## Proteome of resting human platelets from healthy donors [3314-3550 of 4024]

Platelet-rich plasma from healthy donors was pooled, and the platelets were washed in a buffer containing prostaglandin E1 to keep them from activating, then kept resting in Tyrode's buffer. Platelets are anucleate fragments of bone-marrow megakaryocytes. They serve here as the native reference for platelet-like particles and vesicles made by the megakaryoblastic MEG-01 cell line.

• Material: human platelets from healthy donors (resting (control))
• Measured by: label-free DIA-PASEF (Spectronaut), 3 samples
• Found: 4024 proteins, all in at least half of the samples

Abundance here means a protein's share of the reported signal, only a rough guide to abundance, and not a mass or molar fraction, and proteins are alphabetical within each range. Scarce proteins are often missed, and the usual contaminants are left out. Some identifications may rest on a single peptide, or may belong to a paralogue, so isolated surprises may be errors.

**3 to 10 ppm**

• AACS
• AARS2
• ABHD13
• ACACB
• ACOX3
• ADAM9
• AFTPH
• AGTRAP
• ALDH2
• ALDH5A1
• ANAPC7
• ANKLE2
• AP3S2
• APOBEC3C
• APOBEC3F
• APOH
• ARFGAP3
• ARHGAP32
• ARHGEF10
• ATP11C
• ATP2B4
• ATP6V0C
• ATP9B
• BCAT2
• BECN1
• BMP6
• BTD
• C1GALT1
• CAPRIN1
• CARD16
• CARM1
• CASP2
• CASP7
• CBR4
• CCDC127
• CCDC28B
• CD58
• CDC42SE2
• CDK16
• CFD
• CHCHD4
• CIB1
• CNOT3
• COL6A3
• COMMD10
• COMMD5
• COX20
• CRADD
• CRTC2
• CSNK1A1
• DAD1
• DCTN6
• DCTPP1
• DDHD2
• DENND10P1/DENND10
• DGKH
• DHRS4
• DLG4
• DNAJC2
• DNAJC6
• DPEP2
• DPY19L3
• EEF1E1
• EHBP1
• EI24
• ELP1
• ELP5
• EPM2AIP1
• ERN1
• ETFDH
• FAM241A
• FBXO22
• FCN1
• FKBP10
• FLI1
• FMO5
• FUBP3
• FUCA2
• FUT1
• GCC2
• GCN1
• GFOD1
• GLG1
• GLUL
• GNPDA1
• GNPNAT1
• GOLGA5
• GOSR2
• HARS2
• HDDC2
• HGH1
• HIGD1A
• IDUA
• IGF2BP3
• IL6ST
• IMPACT
• INPP1
• IPO11
• IRF3
• KATNB1
• KCNA3
• KHK
• KIAA2013
• KIFBP
• KRIT1
• LDLR
• LEMD2
• LHPP
• LMBRD2
• LMNB2
• LPIN2
• LRMDA
• LRSAM1
• LTN1
• LZTR1
• MAIP1
• MAN1A2
• METTL13
• MIB1
• MICALL1
• MICOS13
• MLXIP
• MMGT1
• MRE11
• MRPL23
• MRPL28
• MRPL30
• MRPL34
• MRPL39
• MRPL40
• MRPL45
• MRPS18A
• MRPS27
• MRPS30
• MSI2
• MSRB3
• MT-ND5
• MTPAP
• MTUS1
• MYD88
• MYL1
• NCCRP1
• NCDN
• NCKAP5L
• NDRG3
• NDUFAF2
• NDUFS6
• NFATC2
• NFKB2
• NME7
• NPL
• NUDCD3
• NUDT12
• NUDT18
• NUDT21
• OGFRL1
• OSBPL11
• PACS2
• PAFAH2
• PARP10
• PARP12
• PARP9
• PDXP
• PELO
• PEX19
• PGLYRP2
• PGP
• PIGG
• PKN2
• PLTP
• POMK
• POTEKP
• PPIE
• PSD4
• PSEN1
• PTDSS2
• PTK7
• QPRT
• RAB33B
• RAB34
• RANBP10
• RDH14
• REL
• RIT1
• RMDN2
• RNF185
• RPE
• RPL12
• RPS6KB1
• SCARB2
• SEC23B
• SEPHS1
• SERPINF1
• SHC1
• SIRT5
• SLC17A5
• SLC25A19
• SLC35D1
• SNX18
• SPP2
• SPTLC2
• STAB1
• STON1
• TARBP2
• TBC1D1
• TBCK
• TECPR2
• TIMM9
• TMEM167A
• TMEM222
• TNFAIP8
• TOR1AIP1
• TRABD
• TRAPPC10
• TRAPPC12
• TRIM15
• TRIM5
• TUBGCP4
• TXN2
• TYK2
• UBAC2
• UBR2
• UFSP2
• UPF3B
• UQCC1
• USP31
• VCAM1
• VPS9D1
• WASH6P
• WDR47
• WDR7
• WDR77
• XPR1
• ZDHHC5
• ZFPM1
• ZFYVE21
• ZNF598